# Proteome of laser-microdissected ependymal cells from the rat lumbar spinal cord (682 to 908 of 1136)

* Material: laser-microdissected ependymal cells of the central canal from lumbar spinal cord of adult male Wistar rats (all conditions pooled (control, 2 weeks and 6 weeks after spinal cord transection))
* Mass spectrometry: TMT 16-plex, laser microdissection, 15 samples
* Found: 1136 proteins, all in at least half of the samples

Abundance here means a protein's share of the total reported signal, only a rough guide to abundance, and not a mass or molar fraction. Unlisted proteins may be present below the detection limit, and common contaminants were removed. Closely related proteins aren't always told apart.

Rps17 (Small ribosomal subunit protein eS17) [P04644]: 0.026%; Ckap5 (Cytoskeleton-associated protein 5) [F1M949]: 0.026%; Cops3 (COP9 signalosome complex subunit 3) [Q68FW9]: 0.026%; Mt-atp8 (ATP synthase F(0) complex subunit 8) [P11608]: 0.026%; Atp6v0a1 (V-type proton ATPase 116 kDa subunit a 1) [P25286]: 0.026%; Ugp2 (UTP--glucose-1-phosphate uridylyltransferase) [Q4V8I9]: 0.026%; Caprin1 (Caprin-1) [Q5M9G3]: 0.026%; Srsf7 (Serine/arginine-rich splicing factor 7) [D4A720]: 0.026%; Mt2 (Metallothionein-2) [P04355]: 0.026%; Pafah1b1 (Platelet-activating factor acetylhydrolase IB subunit alpha) [P63004]: 0.026%; Ndufs7 [Q5RJN0]: 0.026%; Sdhb (Succinate dehydrogenase [ubiquinone] iron-sulfur subunit, mitochondrial) [P21913]: 0.026%; Psmb2 (Proteasome subunit beta type-2) [P40307]: 0.026%; Rps21 (Small ribosomal subunit protein eS21) [P05765]: 0.026%; Pygm (Glycogen phosphorylase, muscle form) [P09812]: 0.026%; Arl3 (ADP-ribosylation factor-like protein 3) [P37996]: 0.026%; Ctnnd1 (Catenin delta 1) [D3ZZZ9]: 0.026%; Pkp4 (Plakophilin 4) [F1M2K6]: 0.026%; Vamp3 (Vesicle-associated membrane protein 3) [P63025]: 0.026%; Chchd3 (Coiled-coil-helix-coiled-coil-helix domain containing 3) [D3ZUX5]: 0.026%; Hspa12a (Heat shock 70 kDa protein 12A) [D3ZC55]: 0.025%; Ahsa1 (Activator of 90 kDa heat shock protein ATPase homolog 1) [B0BN63]: 0.025%; Csnk2b (Casein kinase II subunit beta) [P67874]: 0.025%; Gss (Glutathione synthetase) [P46413]: 0.025%; Lama2 (Laminin subunit alpha 2) [F1M614]: 0.025%; Col4a2 (Collagen type IV alpha 2 chain) [F1M6Q3]: 0.025%; Ubap2l [E9PTR4]: 0.025%; Hnrnpul2 (Heterogeneous nuclear ribonucleoprotein U-like 2) [D4ABT8]: 0.025%.
Ank2 (Ankyrin 2) [A0A0G2KAS9]: 0.025%; Rbm39 (RNA-binding protein 39) [Q5BJP4]: 0.025%; Atp5me (ATP synthase F(0) complex subunit e, mitochondrial) [P29419]: 0.025%; Ndufv2 (NADH dehydrogenase [ubiquinone] flavoprotein 2, mitochondrial) [P19234]: 0.025%; Hprt1 (Hypoxanthine-guanine phosphoribosyltransferase) [P27605]: 0.025%; Srsf4 (Serine and arginine rich splicing factor 4) [G3V798]: 0.024%; LOC685596 (Cytochrome b-c1 complex subunit 7) [B2RYS2]: 0.024%; Rpl9 (Large ribosomal subunit protein uL6) [P17077]: 0.024%; Hsd17b10 (3-hydroxyacyl-CoA dehydrogenase type-2) [O70351]: 0.024%; Rtn1 (Reticulon-1) [Q64548]: 0.024%; Sap18 (Histone deacetylase complex subunit SAP18) [G3V7F6]: 0.024%; Atp5mg (ATP synthase F(0) complex subunit g, mitochondrial) [Q6PDU7]: 0.024%; Puf60 (Poly(U)-binding-splicing factor PUF60) [Q9WV25]: 0.024%; Lyz1/Lyz2 (Lysozyme C-1) [P00697]: 0.024%; Fahd2a (Oxaloacetate tautomerase Fahd2a, mitochondrial) [B2RYW9]: 0.024%; Znf22 (Zinc finger protein 22) [Q9ERU2]: 0.024%; Sf3a1 (Splicing factor 3A subunit 1) [D3ZQM0]: 0.024%; Dst (Dystonin) [D3ZC56]: 0.024%; Ndufs5 (NADH dehydrogenase [ubiquinone] iron-sulfur protein 5) [B5DEL8]: 0.024%; Rpl12 (Large ribosomal subunit protein uL11) [P23358]: 0.024%; Arf4 (ADP-ribosylation factor 4) [P61751]: 0.024%; Rab1b (Ras-related protein Rab-1B) [P10536]: 0.024%; Msi2 (Musashi RNA-binding protein 2) [F1LWE6]: 0.023%; Dnai1 (Dynein axonemal intermediate chain 1) [Q5XIL8]: 0.023%; Ide (Insulin-degrading enzyme) [P35559]: 0.023%; Psmc5 (26S proteasome regulatory subunit 8) [P62198]: 0.023%; Cttn (Src substrate cortactin) [Q66HL2]: 0.023%; Hibadh (3-hydroxyisobutyrate dehydrogenase, mitochondrial) [P29266]: 0.023%.
Rps3a (Small ribosomal subunit protein eS1) [P49242]: 0.023%; Pnpo (Pyridoxine-5'-phosphate oxidase) [O88794]: 0.023%; Psmd3 [Q5U2S7]: 0.023%; Mapt (Microtubule-associated protein tau) [P19332]: 0.023%; Pnp (Purine nucleoside phosphorylase) [P85973]: 0.023%; Nans (N-acetylneuraminate-9-phosphate synthase) [B1WC26]: 0.023%; Hsbp1 (Heat shock factor-binding protein 1) [Q8K3X8]: 0.023%; Serpinb6 [Q6P9U0]: 0.023%; Smarcc2 (SWI/SNF related, matrix associated, actin dependent regulator of chromatin, subfamily c, member 2) [D4A510]: 0.022%; Sec31a (Protein transport protein Sec31A) [Q9Z2Q1]: 0.022%; Opa1 (Dynamin-like GTPase OPA1, mitochondrial) [Q2TA68]: 0.022%; Clta (Clathrin light chain A) [P08081]: 0.022%; Me2 (Malic enzyme) [D3ZJH9]: 0.022%; Nolc1 (Nucleolar and coiled-body phosphoprotein 1) [P41777]: 0.022%; Mobp (Myelin-associated oligodendrocyte basic protein) [Q63327]: 0.022%; Fkbp4 (Peptidyl-prolyl cis-trans isomerase FKBP4) [Q9QVC8]: 0.022%; Dbnl (Drebrin-like protein) [Q9JHL4]: 0.022%; Septin11 (Septin-11) [B3GNI6]: 0.022%; Yars1 (Tyrosine--tRNA ligase, cytoplasmic) [Q4KM49]: 0.022%; Sox2 [D4A543]: 0.022%; Aco1 (Cytoplasmic aconitate hydratase) [Q63270]: 0.022%; Kif5b/Kif5c (Kinesin-1 heavy chain) [Q2PQA9]: 0.022%; Lamc1 (Laminin subunit gamma-1) [F1MAA7]: 0.022%; Slc25a18/Slc25a22 (Mitochondrial glutamate carrier 2) [Q505J6]: 0.021%; Ppp1r7 (Protein phosphatase 1 regulatory subunit 7) [Q5HZV9]: 0.021%; Stx1b (Syntaxin-1B) [P61265]: 0.021%; Bcat1 (Branched-chain-amino-acid aminotransferase, cytosolic) [P54690]: 0.021%; Myo6 (Unconventional myosin-VI) [D4A5I9]: 0.021%.
Cox7a2l (Cytochrome c oxidase subunit 7A2-like, mitochondrial) [D3ZYX8]: 0.021%; Arf1/Arf3/Arf5 (ADP-ribosylation factor 1) [P84079]: 0.021%; Pfdn2 (Prefoldin subunit 2) [B0BN18]: 0.021%; Rab18 (Ras-related protein Rab-18) [Q5EB77]: 0.021%; Impdh2 (Inosine-5'-monophosphate dehydrogenase 2) [E9PU28]: 0.021%; Uso1 (General vesicular transport factor p115) [P41542]: 0.021%; Sub1 (Activated RNA polymerase II transcriptional coactivator p15) [Q63396]: 0.021%; Psma1 (Proteasome subunit alpha type-1) [P18420]: 0.021%; Gsdma (Gasdermin A) [D3ZA32]: 0.021%; Rpl21 (Large ribosomal subunit protein eL21) [P20280]: 0.021%; Hspb1 (Heat shock protein beta-1) [P42930]: 0.021%; Thrap3 (Thyroid hormone receptor-associated protein 3) [Q5M7V8]: 0.021%; Rpl13a (Large ribosomal subunit protein uL13) [P35427]: 0.021%; Snap91 (Clathrin coat assembly protein AP180) [Q05140]: 0.021%; Bpnt1 (3'(2'),5'-bisphosphate nucleotidase 1) [Q9Z1N4]: 0.021%; Atox1 (Copper transport protein ATOX1) [Q9WUC4]: 0.021%; Grn (Progranulin) [P23785]: 0.021%; Ctnna1 (Catenin alpha-1) [Q5U302]: 0.021%; Gcsh (Glycine cleavage system H protein, mitochondrial) [Q5I0P2]: 0.02%; Rpl19 (Large ribosomal subunit protein eL19) [P84100]: 0.02%; Rars1 (Arginine--tRNA ligase, cytoplasmic) [P40329]: 0.02%; Lrrc23 (Leucine-rich repeat-containing protein 23) [G3V9K7]: 0.02%; Prpsap2 (Phosphoribosyl pyrophosphate synthase-associated protein 2) [O08618]: 0.02%; Coro2b (Coronin) [F1LMV9]: 0.02%; Septin2 (Septin-2) [Q91Y81]: 0.02%; Prpf19 (Pre-mRNA-processing factor 19) [Q9JMJ4]: 0.02%; Psmd4 [O88321]: 0.02%; Cmpk2 (UMP-CMP kinase 2, mitochondrial) [D3ZC63]: 0.02%.
U2af2 (Splicing factor U2AF subunit) [F2Z3T9]: 0.02%; Ap2b1 (AP-2 complex subunit beta) [P62944]: 0.02%; Rhoa/Rhob (Transforming protein RhoA) [P61589]: 0.02%; Dnaja2 (DnaJ homolog subfamily A member 2) [O35824]: 0.02%; Picalm (Phosphatidylinositol-binding clathrin assembly protein) [O55012]: 0.02%; Rida (2-iminobutanoate/2-iminopropanoate deaminase) [P52759]: 0.02%; Pcp4 (Calmodulin regulator protein PCP4) [P63055]: 0.02%; Dhx9 (RNA helicase) [D4A9D6]: 0.019%; Arsb (Arylsulfatase B) [P50430]: 0.019%; LOC683884 (Acyl carrier protein) [D3ZF13]: 0.019%; Lrpprc (Leucine-rich PPR motif-containing protein, mitochondrial) [Q5SGE0]: 0.019%; Nop56 (Nucleolar protein 56) [Q4KLK7]: 0.019%; Dnajb1 (DnaJ (Hsp40) homolog, subfamily B, member 1 (Predicted), isoform CRA_b) [B0K030]: 0.019%; Son (SON DNA and RNA binding protein) [E9PTE1]: 0.019%; Naxe (NAD(P)H-hydrate epimerase) [B0BNM1]: 0.019%; Vps35 (Vacuolar protein sorting-associated protein 35) [G3V8A5]: 0.019%; Arg1 (Arginase-1) [P07824]: 0.019%; Mt-co2 (Cytochrome c oxidase subunit 2) [P00406]: 0.019%; Acy1a (Aminoacylase-1A) [Q6AYS7]: 0.019%; Pdia6 (Protein disulfide-isomerase A6) [Q63081]: 0.019%; Sf1 (Splicing factor 1) [F1LSC3]: 0.019%; Rps26 (Small ribosomal subunit protein eS26) [P62856]: 0.018%; Eif4h (Eukaryotic translation initiation factor 4H) [Q5XI72]: 0.018%; Prkar1a (cAMP-dependent protein kinase type I-alpha regulatory subunit) [P09456]: 0.018%; Cnbp (CCHC-type zinc finger nucleic acid binding protein) [P62634]: 0.018%; Aimp2 (Aminoacyl tRNA synthase complex-interacting multifunctional protein 2) [Q32PX2]: 0.018%; Top1 (DNA topoisomerase 1) [Q9WUL0]: 0.018%; Echs1 (Enoyl-CoA hydratase, mitochondrial) [P14604]: 0.018%.
Psmd11 (26S proteasome non-ATPase regulatory subunit 11) [F1LMZ8]: 0.018%; Arhgap18 (Rho GTPase-activating protein 18) [F1LXP8]: 0.018%; Ndrg1 (Protein NDRG1) [Q6JE36]: 0.018%; Sec22b (Vesicle-trafficking protein SEC22b) [Q4KM74]: 0.018%; Sh3bgrl (SH3 domain-binding glutamic acid-rich-like protein) [B5DFD8]: 0.018%; Rpl30 (Large ribosomal subunit protein eL30) [P62890]: 0.018%; Ndufb5 (NADH dehydrogenase [ubiquinone] 1 beta subcomplex subunit 5, mitochondrial) [D4A565]: 0.017%; Pvalb (Parvalbumin alpha) [P02625]: 0.017%; Csrp1 (Cysteine and glycine-rich protein 1) [P47875]: 0.017%; Hnrnpdl (Heterogeneous nuclear ribonucleoprotein D-like) [Q3SWU3]: 0.017%; Fbl (rRNA 2'-O-methyltransferase fibrillarin) [P22509]: 0.017%; Sf3b3 (Splicing factor 3B subunit 3) [E9PT66]: 0.017%; Rap1gds1 (Rap1 GTPase-GDP dissociation stimulator 1) [F1M7Y3]: 0.017%; Tubb4a [B4F7C2]: 0.017%; Trap1 (Heat shock protein 75 kDa, mitochondrial) [Q5XHZ0]: 0.017%; Ndufv3 (NADH:ubiquinone oxidoreductase subunit V3) [G3V644]: 0.017%; Nup214 (Nucleoporin 214) [D4ACK1]: 0.017%; Hspg2 (Heparan sulfate proteoglycan 2) [F1LTJ5]: 0.017%; Gnb1 (Guanine nucleotide-binding protein G(I)/G(S)/G(T) subunit beta-1) [P54311]: 0.017%; Slc25a1 (Tricarboxylate transport protein, mitochondrial) [P32089]: 0.017%; Sugt1 (Protein SGT1 homolog) [B0BN85]: 0.017%; Rnh1 (Ribonuclease inhibitor) [P29315]: 0.017%; Ctnnb1 (Catenin beta-1) [Q9WU82]: 0.017%; Dusp3 (Dual specificity protein phosphatase) [A0A0G2K3I9]: 0.017%; Psma2 (Proteasome subunit alpha type-2) [P17220]: 0.017%; Cstf2 (Cleavage stimulation factor subunit 2) [B4F7F1]: 0.017%; Serpina3n/Serpina3l (Serine protease inhibitor A3N) [P09006]: 0.017%; Adss (Adenylosuccinate synthetase isozyme 2) [D4AEP0]: 0.017%.
Cfap70 (Cilia and flagella associated protein 70) [D4A513]: 0.017%; Txndc12 (Thioredoxin domain-containing protein 12) [Q498E0]: 0.016%; Scrn1 (Secernin-1) [Q6AY84]: 0.016%; Uqcrq (Cytochrome b-c1 complex subunit 8) [Q7TQ16]: 0.016%; Cacybp (Calcyclin-binding protein) [Q6AYK6]: 0.016%; Rtn4 (Reticulon-4) [Q9JK11]: 0.016%; Ephx1 (Epoxide hydrolase 1) [P07687]: 0.016%; Hnrnpll (Heterogeneous nuclear ribonucleoprotein L-like) [D4A3E1]: 0.016%; Cntn1 (Contactin-1) [Q63198]: 0.016%; Psmb4 (Proteasome subunit beta type-4) [P34067]: 0.016%; Dynlrb2 (Dynein light chain roadblock) [D4A0A0]: 0.016%; Lxn (Latexin) [Q64361]: 0.016%; Cyb5r2 (NADH-cytochrome b5 reductase 2) [Q6AY12]: 0.016%; Wbp11 (WW domain-binding protein 11) [Q5PQQ2]: 0.016%; Srrt [M0R7E6]: 0.016%; Pc (Pyruvate carboxylase, mitochondrial) [P52873]: 0.016%; Ptbp3 (Polypyrimidine tract-binding protein 3) [Q9Z118]: 0.016%; Dnali1 (Axonemal dynein light intermediate polypeptide 1) [Q4FZV3]: 0.016%; Rplp1 (Large ribosomal subunit protein P1) [P19944]: 0.016%; Eif4g1 (Eukaryotic translation initiation factor 4 gamma 1) [D3ZU13]: 0.016%; Tfg (RCG52996, isoform CRA_a) [Q6AYR1]: 0.016%; Pfdn6 (Prefoldin subunit 6) [Q6MGC4]: 0.015%; Suclg2 (Succinyl-CoA ligase subunit beta) [F1LPV8]: 0.015%; Bcas1 (Breast carcinoma-amplified sequence 1 homolog) [Q3ZB98]: 0.015%; Etfb (Electron transfer flavoprotein subunit beta) [Q68FU3]: 0.015%; Rps9 (Small ribosomal subunit protein uS4) [P29314]: 0.015%; Clu (Clusterin) [P05371]: 0.015%; Kras/Hras/Nras (GTPase KRas) [P08644]: 0.015%.
Erp44 [Q5VLR5]: 0.015%; Pclo (Protein piccolo) [Q9JKS6]: 0.015%; H1-4 (Histone H1.4) [P15865]: 0.015%; Nfix (Nuclear factor 1) [F2Z3R4]: 0.015%; Alcam (CD166 antigen) [O35112]: 0.015%; Acin1 (Apoptotic chromatin condensation inducer in the nucleus) [E9PST5]: 0.015%; Scp2 (Sterol carrier protein 2) [P11915]: 0.015%; Itm2c (Integral membrane protein 2C) [Q5PQL7]: 0.015%; Pfas (Phosphoribosylformylglycinamidine synthase) [D4AB17]: 0.015%; Pafah1b3 (Platelet-activating factor acetylhydrolase IB subunit alpha1) [O35263]: 0.015%; Itsn1 (Intersectin-1) [Q9WVE9]: 0.015%; Phpt1 [D3ZP47]: 0.015%; Atp5if1 (ATPase inhibitor, mitochondrial) [Q03344]: 0.015%; U2af1 (U2 small nuclear RNA auxiliary factor 1) [Q3KR55]: 0.015%; Map2k1/Map2k2 (Dual specificity mitogen-activated protein kinase kinase 1) [Q01986]: 0.015%; Tbca (Tubulin-specific chaperone A) [Q6PEC1]: 0.015%; Ppp1r12a (Protein phosphatase 1 regulatory subunit 12A) [Q10728]: 0.015%; Sparcl1 (SPARC-like protein 1) [P24054]: 0.014%; Lrrc46 (Leucine-rich repeat-containing protein 46) [Q6AXZ2]: 0.014%; Tp53bp1 (TP53-binding protein 1) [F1M842]: 0.014%; Afdn (Afadin) [O35889]: 0.014%; Asap1 (Arf-GAP with SH3 domain, ANK repeat and PH domain-containing protein 1) [Q1AAU6]: 0.014%; Nup93 (Nuclear pore complex protein Nup93) [Q66HC5]: 0.014%; Ogdh (2-oxoglutarate dehydrogenase complex component E1) [Q5XI78]: 0.014%; Tor1aip1 (Torsin-1A-interacting protein 1) [Q5PQX1]: 0.014%; Ift122 (Intraflagellar transport protein 122 homolog) [A0A0G2JZL6]: 0.014%; Dcps (m7GpppX diphosphatase) [Q8K4F7]: 0.014%; Eif4a3 (Eukaryotic initiation factor 4A-III) [Q3B8Q2]: 0.014%.
Myo7a (Myosin VIIA) [Q8CJE3]: 0.014%; Khdrbs1 (KH domain-containing, RNA-binding, signal transduction-associated protein 1) [Q91V33]: 0.014%; Cpt2 (Carnitine O-palmitoyltransferase 2, mitochondrial) [P18886]: 0.014%.